Title: HSPB7 (Heat shock protein beta-7) in Sus scrofa [A0A8W4FRH2]

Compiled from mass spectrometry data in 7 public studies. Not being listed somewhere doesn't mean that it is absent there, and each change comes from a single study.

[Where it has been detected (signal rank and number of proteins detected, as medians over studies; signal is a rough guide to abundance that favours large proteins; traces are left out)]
left ventricle  rank 200 of 5000 (1 study)
right ventricle  rank 220 of 5000 (1 study)
heart left ventricle  rank 180 of 1300 (1 study)
left atrium  rank 370 of 5200 (1 study)
right atrium  rank 390 of 5200 (1 study)
heart  rank 310 of 2400 (1 study)
skeletal muscle  rank 420 of 1900 (2 studies, 280 to 560)
fermented sausage (Sus scrofa with Lactococcus lactis)  rank 460 of 1900 (1 study)
heart  rank 500 of 1400 (1 study)
longissimus dorsi muscle  rank 1300 of 5100 (1 study)